## Tiam2 TIAM Rac1 associated GEF 2 in Rattus norvegicus

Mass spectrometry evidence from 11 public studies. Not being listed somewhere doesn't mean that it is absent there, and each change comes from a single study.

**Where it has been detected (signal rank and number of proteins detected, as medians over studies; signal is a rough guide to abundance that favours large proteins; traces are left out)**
neocortex [no. 1900 of 3300 (1 study)]
frontal cortex [no. 2800 of 5800 (2 studies, 2000 to 3600)]
brain [no. 2200 of 3300 (3 studies, 1400 to 3800)]
medial prefrontal cortex [no. 2500 of 4500 (1 study)]
hippocampus [no. 3500 of 8500 (2 studies, 3300 to 3800)]
medial amygdala [no. 2600 of 4500 (1 study)]

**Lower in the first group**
MCAO with 14 days reperfusion vs sham [right cerebral cortex of adult rats]: 1.6-fold (n=4)